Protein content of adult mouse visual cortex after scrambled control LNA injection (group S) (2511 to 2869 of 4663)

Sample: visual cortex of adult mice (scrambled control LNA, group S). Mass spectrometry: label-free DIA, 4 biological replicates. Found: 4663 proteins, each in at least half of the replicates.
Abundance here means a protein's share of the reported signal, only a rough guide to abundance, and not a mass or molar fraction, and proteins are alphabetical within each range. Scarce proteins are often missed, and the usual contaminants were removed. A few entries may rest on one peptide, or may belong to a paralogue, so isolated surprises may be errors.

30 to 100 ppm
Aamdc, Mth938 domain-containing protein
Aarsd1, Alanyl-tRNA editing protein Aarsd1
Abcb11, Bile salt export pump
Abcg2, Broad substrate specificity ATP-binding cassette transporter ABCG2
Acbd6, Acyl-CoA-binding domain-containing protein 6
Acsl3, Fatty acid CoA ligase Acsl3
Acss1, Acetyl-coenzyme A synthetase 2-like, mitochondrial
Acss2, Acetyl-coenzyme A synthetase, cytoplasmic
Acy1, Aminoacylase-1
Adam11, Disintegrin and metalloproteinase domain-containing protein 11
Adamts5, A disintegrin and metalloproteinase with thrombospondin motifs 5
Adrm1, Proteasomal ubiquitin receptor ADRM1
Agap1, Arf-GAP with GTPase, ANK repeat and PH domain-containing protein 1
Aip, AH receptor-interacting protein
Ak2, Adenylate kinase 2, mitochondrial
Akt1, RAC-alpha serine/threonine-protein kinase
Ankfy1, Rabankyrin-5
Anxa11, Annexin A11
Anxa4, Annexin A4
Apbb1, Amyloid beta precursor protein binding family B member 1
Apeh, Acylamino-acid-releasing enzyme
Arc, Activity-regulated cytoskeleton-associated protein
Arf3, ADP-ribosylation factor 3
Arhgap23, Rho GTPase-activating protein 23
Arhgap26, Rho GTPase-activating protein 26
Arhgap35, Rho GTPase-activating protein 35
Arhgdib, Rho GDP-dissociation inhibitor 2
Arhgef12, Rho guanine nucleotide exchange factor 12
Ark2n, Protein ARK2N
Armc1, Armadillo repeat-containing protein 1
Armc10, Armadillo repeat-containing protein 10
Armcx3, Armadillo repeat-containing X-linked protein 3
Arpc1b, Actin-related protein 2/3 complex subunit 1B
Asl, Argininosuccinate lyase
Astl, Astacin-like metalloendopeptidase
Atat1, Alpha-tubulin N-acetyltransferase 1
Atl2, Atlastin-2
Atxn2l, Ataxin-2-like protein
Bbln, Bublin coiled-coil protein
Bckdha, 2-oxoisovalerate dehydrogenase subunit alpha, mitochondrial
Brox, BRO1 domain-containing protein BROX
Btf3, Transcription factor BTF3
Ca14, Carbonic anhydrase 14
Cacna1a, Voltage-dependent P/Q-type calcium channel subunit alpha-1A
Camsap3, Calmodulin-regulated spectrin-associated protein 3
Capn5, Calpain-5
Cat, Catalase
Ccdc136, Coiled-coil domain-containing protein 136
Ccdc22, Coiled-coil domain-containing protein 22
Ccny, Cyclin-Y
Cd99, CD99 antigen
Cdc42ep4, Cdc42 effector protein 4
Cfap36, Cilia- and flagella-associated protein 36
Chgb, Secretogranin-1
Chl1, Neural cell adhesion molecule L1-like protein
Chm, Rab proteins geranylgeranyltransferase component A 1
Chmp6, Charged multivesicular body protein 6
Clcn6, H(+)/Cl(-) exchange transporter 6
Cnih4, Protein cornichon homolog 4
Cnnm1, Metal transporter CNNM1
Cnot7, CCR4-NOT transcription complex subunit 7
Cnr1, Cannabinoid receptor 1
Copb2, Coatomer subunit beta'
Cope, Coatomer subunit epsilon
Copg2, Coatomer subunit gamma-2
Cox6a2, Cytochrome c oxidase subunit 6A2, mitochondrial
Cpeb2, Cytoplasmic polyadenylation element-binding protein 2
Cpne2, Copine-2
Cpox, Oxygen-dependent coproporphyrinogen-III oxidase, mitochondrial
Cpped1, Serine/threonine-protein phosphatase CPPED1
Cpsf7, Cleavage and polyadenylation specificity factor subunit 7
Crtc1, CREB-regulated transcription coactivator 1
Cryzl1, Quinone oxidoreductase-like protein 1
Ctss, Cathepsin S
Cul4b, Cullin-4B
Dagla, Diacylglycerol lipase-alpha
Dbndd2, Dysbindin domain-containing protein 2
Dcaf7, DDB1- and CUL4-associated factor 7
Dcps, m7GpppX diphosphatase
Ddi2, Protein DDI1 homolog 2
Ddx19a, ATP-dependent RNA helicase DDX19A
Desi1, Desumoylating isopeptidase 1
Dguok, Deoxyguanosine kinase, mitochondrial
Dhrs7, Dehydrogenase/reductase SDR family member 7
Dip2a, Disco-interacting protein 2 homolog A
Dnajb1, DnaJ homolog subfamily B member 1
Dnajb2, DnaJ homolog subfamily B member 2
Dpp8, Dipeptidyl peptidase 8
Drg1, Developmentally-regulated GTP-binding protein 1
Dtnb, Dystrobrevin beta
Dynlt3, Dynein light chain Tctex-type 3
Eci2, Enoyl-CoA delta isomerase 2
Eea1, Early endosome antigen 1
Ehd4, EH domain-containing protein 4
Eif6, Eukaryotic translation initiation factor 6
Emb, Embigin
Emc2, ER membrane protein complex subunit 2
Endog, Endonuclease G, mitochondrial
Exoc1, Exocyst complex component 1
Exoc5, Exocyst complex component 5
Extl2, Exostosin-like 2
FAM120A, Constitutive coactivator of PPAR-gamma-like protein 1
Fam171b, Protein FAM171B
Fbll1, RNA 2'-O-methyltransferase FBLL1
Fbxo3, F-box only protein 3
Fermt2, Fermitin family homolog 2
Fhl2, Four and a half LIM domains protein 2
Fkbp1b, Peptidyl-prolyl cis-trans isomerase FKBP1B
Fmnl2, Formin-like protein 2
Fn3k, Fructosamine-3-kinase
Fn3krp, Ketosamine-3-kinase
Fuom, Fucose mutarotase
Fyttd1, UAP56-interacting factor
G3bp1, Ras GTPase-activating protein-binding protein 1
Gak, Cyclin-G-associated kinase
Gfod1, Glucose-fructose oxidoreductase domain-containing protein 1
Gga1, ADP-ribosylation factor-binding protein GGA1
Gga3, ADP-ribosylation factor-binding protein GGA3
Ggps1, Geranylgeranyl pyrophosphate synthase
Gmppa, Mannose-1-phosphate guanylyltransferase regulatory subunit alpha
Gmppb, Mannose-1-phosphate guanylyltransferase catalytic subunit beta
Gnb4, Guanine nucleotide-binding protein subunit beta-4
Grn, Progranulin
Gtpbp1, GTP-binding protein 1
Gyg1, Glycogenin-1
H2-D1, H-2 class I histocompatibility antigen, D-B alpha chain
Habp4, Intracellular hyaluronan-binding protein 4
Hcfc1, Host cell factor 1
Hebp1, Heme-binding protein 1
Hint3, Adenosine 5'-monophosphoramidase HINT3
Hmgcs1, Hydroxymethylglutaryl-CoA synthase, cytoplasmic
Hnrnpf, Heterogeneous nuclear ribonucleoprotein F
Hsd17b11, Estradiol 17-beta-dehydrogenase 11
Hspbp1, Hsp70-binding protein 1
Hspg2, Basement membrane-specific heparan sulfate proteoglycan core protein
Htra2, Serine protease HTRA2, mitochondrial
Igkc, Immunoglobulin kappa constant
Iglon5, IgLON family member 5
Ildr2, Immunoglobulin-like domain-containing receptor 2
Ilk, Scaffold protein ILK
Inpp1, Inositol polyphosphate 1-phosphatase
Ipcef1, Interactor protein for cytohesin exchange factors 1
Ipo9, Importin-9
Iscu, Iron-sulfur cluster assembly enzyme ISCU
Isoc2a, Isochorismatase domain-containing protein 2A
Itfg1, T-cell immunomodulatory protein
Itih2, Inter-alpha-trypsin inhibitor heavy chain H2
Itsn1, Intersectin-1
Jpt1, Jupiter microtubule associated homolog 1
Kcnb1, Potassium voltage-gated channel subfamily B member 1
Kcnj3, G protein-activated inward rectifier potassium channel 1
Kiaa1671, Uncharacterized protein KIAA1671
Kif3a, Kinesin-like protein KIF3A
Kif5a, Kinesin heavy chain isoform 5A
Kifbp, KIF-binding protein
Kpna1, Importin subunit alpha-5
Kpna3, Importin subunit alpha-4
Ksr1, Kinase suppressor of Ras 1
Lamtor2, Ragulator complex protein LAMTOR2
Lclat1, Lysocardiolipin acyltransferase 1
Lmbrd2, G-protein coupled receptor-associated protein LMBRD2
Lrsam1, E3 ubiquitin-protein ligase LRSAM1
Lrtm2, Leucine-rich repeat and transmembrane domain-containing protein 2
Lsm6, U6 snRNA-associated Sm-like protein LSm6
Lysmd2, LysM and putative peptidoglycan-binding domain-containing protein 2
Magi1, Membrane-associated guanylate kinase, WW and PDZ domain-containing protein 1
Maip1, m-AAA protease-interacting protein 1, mitochondrial
Map3k5, Mitogen-activated protein kinase kinase kinase 5
Map7d2, MAP7 domain-containing protein 2
Mapk8, Mitogen-activated protein kinase 8
Mapk8ip3, C-Jun-amino-terminal kinase-interacting protein 3
Mars2, Methionine--tRNA ligase, mitochondrial
Mdp1, Magnesium-dependent phosphatase 1
Mesd, LRP chaperone MESD
Mfsd6, Major facilitator superfamily domain-containing protein 6
Micos10, MICOS complex subunit Mic10
Mlc1, Membrane protein MLC1
Mocs2, Molybdopterin synthase sulfur carrier subunit
Mogs, Mannosyl-oligosaccharide glucosidase
Morc1, MORC family CW-type zinc finger protein 1
Mpdu1, Mannose-P-dolichol utilization defect 1 protein
Mrpl21, Large ribosomal subunit protein bL21m
Mrps16, Small ribosomal subunit protein bS16m
Mrps23, Small ribosomal subunit protein mS23
Mrps34, Small ribosomal subunit protein mS34
Mrps9, Small ribosomal subunit protein uS9m
Msi1, RNA-binding protein Musashi homolog 1
Msra, Mitochondrial peptide methionine sulfoxide reductase
mt-Nd2, NADH-ubiquinone oxidoreductase chain 2
Mtmr1, Phosphatidylinositol-3-phosphate phosphatase MTMR1
Mtmr7, Phosphatidylinositol-3-phosphate phosphatase MTMR7
Mtres1, Mitochondrial transcription rescue factor 1
Myadm, Myeloid-associated differentiation marker
Myo1b, Unconventional myosin-Ib
Nap1l5, Nucleosome assembly protein 1-like 5
Ncln, BOS complex subunit NCLN
Ndufaf3, NADH dehydrogenase [ubiquinone] 1 alpha subcomplex assembly factor 3
Ndufaf7, Protein arginine methyltransferase NDUFAF7, mitochondrial
Necab1, N-terminal EF-hand calcium-binding protein 1
Nid1, Nidogen-1
Nop58, Nucleolar protein 58
Npy, Pro-neuropeptide Y
Nsdhl, Sterol-4-alpha-carboxylate 3-dehydrogenase, decarboxylating
Nt5c2, Cytosolic purine 5'-nucleotidase
Nt5c3b, 7-methylguanosine phosphate-specific 5'-nucleotidase
Nucks1, Nuclear ubiquitous casein and cyclin-dependent kinase substrate 1
Nudcd2, NudC domain-containing protein 2
Nudt10/Nudt11, Diphosphoinositol polyphosphate phosphohydrolase 3-alpha
Nudt5, ADP-sugar pyrophosphatase
Ocrl, Inositol polyphosphate 5-phosphatase OCRL
Osbp, Oxysterol-binding protein 1
Osbpl6, Oxysterol-binding protein-related protein 6
Osbpl8, Oxysterol-binding protein-related protein 8
Oscp1, Protein OSCP1
Pak2, Serine/threonine-protein kinase PAK 2
Pbdc1, Protein PBDC1
Pcbp3, Poly(rC)-binding protein 3
Pcnp, PEST proteolytic signal-containing nuclear protein
Pde4a, 3',5'-cyclic-AMP phosphodiesterase 4A
Pde6d, Retinal rod rhodopsin-sensitive cGMP 3',5'-cyclic phosphodiesterase subunit delta
Pdk2, [Pyruvate dehydrogenase (acetyl-transferring)] kinase isozyme 2, mitochondrial
Pdlim5, PDZ and LIM domain protein 5
Pdp1, [Pyruvate dehydrogenase [acetyl-transferring]]-phosphatase 1, mitochondrial
Pef1, Peflin
Pex19, Peroxisomal biogenesis factor 19
Pip4k2c, Phosphatidylinositol 5-phosphate 4-kinase type-2 gamma
Pitrm1, Presequence protease, mitochondrial
Pkia, cAMP-dependent protein kinase inhibitor alpha
Plaa, Phospholipase A-2-activating protein
Plcd1, 1-phosphatidylinositol 4,5-bisphosphate phosphodiesterase delta-1
Plcg1, 1-phosphatidylinositol 4,5-bisphosphate phosphodiesterase gamma-1
Plcl1, Inactive phospholipase C-like protein 1
Plcxd3, PI-PLC X domain-containing protein 3
Plppr3, Phospholipid phosphatase-related protein type 3
Plxna1, Plexin-A1
Plxna2, Plexin-A2
Ppih, Peptidyl-prolyl cis-trans isomerase H
Ppm1f, Protein phosphatase 1F
Ppm1g, Protein phosphatase 1G
Ppp2cb, Serine/threonine-protein phosphatase 2A catalytic subunit beta isoform
Prdx4, Peroxiredoxin-4
Prkaa2, 5'-AMP-activated protein kinase catalytic subunit alpha-2
Prkag2, 5'-AMP-activated protein kinase subunit gamma-2
Prp4k, Serine/threonine-protein kinase PRP4 homolog
Prr7, Proline-rich protein 7
Prrt1, Proline-rich transmembrane protein 1
Ptdss1, Phosphatidylserine synthase 1
Ptpn23, Tyrosine-protein phosphatase non-receptor type 23
Pwwp2a, PWWP domain-containing protein 2A
Pycr3, Pyrroline-5-carboxylate reductase 3
Q9CPS8, Small membrane A-kinase anchor protein
Rab33a, Ras-related protein Rab-33A
Rab39b, Ras-related protein Rab-39B
Rab8b, Ras-related protein Rab-8B
Rab9a, Ras-related protein Rab-9A
Rabgef1, Rab5 GDP/GTP exchange factor
Rad23a, UV excision repair protein RAD23 homolog A
Ralgapa1, Ral GTPase-activating protein subunit alpha-1
Ranbp3, Ran-binding protein 3
Rasgrf2, Ras-specific guanine nucleotide-releasing factor 2
Rbm14, RNA-binding protein 14
Rbm8a, RNA-binding protein 8A
Rcc2, Protein RCC2
Reep1, Receptor expression-enhancing protein 1
Rell2, RELT-like protein 2
Rgs10, Regulator of G-protein signaling 10
Rgs20, Regulator of G-protein signaling 20
Rmdn3, Regulator of microtubule dynamics protein 3
Rnaset2, Ribonuclease T2
Rp2, Protein XRP2
Rptor, Regulatory-associated protein of mTOR
Rras2, Ras-related protein R-Ras2
Scn8a, Sodium channel protein type 8 subunit alpha
Scyl2, SCY1-like protein 2
Sephs1, Selenide, water dikinase 1
Serpina1b, Alpha-1-antitrypsin 1-2
Serping1, Plasma protease C1 inhibitor
Sez6l, Seizure 6-like protein
Sgsm1, Small G protein signaling modulator 1
Slc13a5, Na(+)/citrate cotransporter
Slc25a46, Mitochondrial outer membrane protein SLC25A46
Slc25a51, Mitochondrial nicotinamide adenine dinucleotide transporter SLC25A51
Slc2a13, Proton myo-inositol cotransporter
Slc30a1, Proton-coupled zinc antiporter SLC30A1
Slc30a9, Proton-coupled zinc antiporter SLC30A9, mitochondrial
Slc39a7, Zinc transporter SLC39A7
Slc6a7, Sodium-dependent proline transporter
Slc7a1, High affinity cationic amino acid transporter 1
Slc9a1, Sodium/hydrogen exchanger 1
Smarcc2, SWI/SNF complex subunit SMARCC2
Smarce1, SWI/SNF-related matrix-associated actin-dependent regulator of chromatin subfamily E member 1
Smc2, Structural maintenance of chromosomes protein 2
Smpd3, Sphingomyelin phosphodiesterase 3
Snap29, Synaptosomal-associated protein 29
Snrnp40, U5 small nuclear ribonucleoprotein 40 kDa protein
Snrpa1, U2 small nuclear ribonucleoprotein A'
Snu13, NHP2-like protein 1
Sorbs1, Sorbin and SH3 domain-containing protein 1
Specc1, Cytospin-B
Spryd4, SPRY domain-containing protein 4
Ssbp1, Single-stranded DNA-binding protein, mitochondrial
Ssr4, Translocon-associated protein subunit delta
Sst, Somatostatin
Stk32c, Serine/threonine-protein kinase 32C
Stt3a, Dolichyl-diphosphooligosaccharide--protein glycosyltransferase subunit STT3A
Surf4, Surfeit locus protein 4
Tacc1, Transforming acidic coiled-coil-containing protein 1
Tamm41, Phosphatidate cytidylyltransferase, mitochondrial
Tgm2, Protein-glutamine gamma-glutamyltransferase 2
Them6, Protein THEM6
Tial1, Nucleolysin TIAR
Timm10b, Mitochondrial import inner membrane translocase subunit Tim10 B
Tm9sf4, Transmembrane 9 superfamily member 4
Tmed2, Transmembrane emp24 domain-containing protein 2
Tmem160, Transmembrane protein 160
Tmem256, Transmembrane protein 256
Tnfaip8, Tumor necrosis factor alpha-induced protein 8
Tnrc18, Trinucleotide repeat-containing gene 18 protein
Tomm6, Mitochondrial import receptor subunit TOM6 homolog
Top2b, DNA topoisomerase 2-beta
Trappc10, Trafficking protein particle complex subunit 10
Trappc2l, Trafficking protein particle complex subunit 2-like protein
Trim46, Tripartite motif-containing protein 46
Trip12, E3 ubiquitin-protein ligase TRIP12
Ttc9, Tetratricopeptide repeat protein 9A
Ttll12, Tubulin--tyrosine ligase-like protein 12
Uba1y, Ubiquitin-like modifier-activating enzyme 1 Y
Ube2b, Ubiquitin-conjugating enzyme E2 B
Ube2d1, Ubiquitin-conjugating enzyme E2 D1
Ube3a, Ubiquitin-protein ligase E3A
Ube3c, Ubiquitin-protein ligase E3C
Ubr4, E3 ubiquitin-protein ligase UBR4
Usp15, Ubiquitin carboxyl-terminal hydrolase 15
Usp46, Ubiquitin carboxyl-terminal hydrolase 46
Vcpip1, Deubiquitinating protein VCPIP1
Vps16, Vacuolar protein sorting-associated protein 16 homolog
Vps4a, Vacuolar protein sorting-associated protein 4A
Vtn, Vitronectin
Vwa5a, von Willebrand factor A domain-containing protein 5A
Vwa8, von Willebrand factor A domain-containing protein 8
Wdr26, WD repeat-containing protein 26
Wdr48, WD repeat-containing protein 48
Wnk2, Serine/threonine-protein kinase WNK2
Xkr5, XK-related protein 5
Xpnpep3, Xaa-Pro aminopeptidase 3
Zbtb8os, Protein archease
Zfr, Zinc finger RNA-binding protein

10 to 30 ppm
Acp6, Lysophosphatidic acid phosphatase type 6
Bclaf1, Bcl-2-associated transcription factor 1
Commd3, COMM domain-containing protein 3
Cyld, Ubiquitin carboxyl-terminal hydrolase CYLD
Fmr1, Fragile X messenger ribonucleoprotein 1
Klhl22, Kelch-like protein 22
Lgi3, Leucine-rich repeat LGI family member 3
Rab3gap1, Rab3 GTPase-activating protein catalytic subunit
Serinc1, Serine incorporator 1
Taco1, Translational activator of cytochrome c oxidase 1
Trp53i11, Tumor protein p53-inducible protein 11
Tsnax, Translin-associated protein X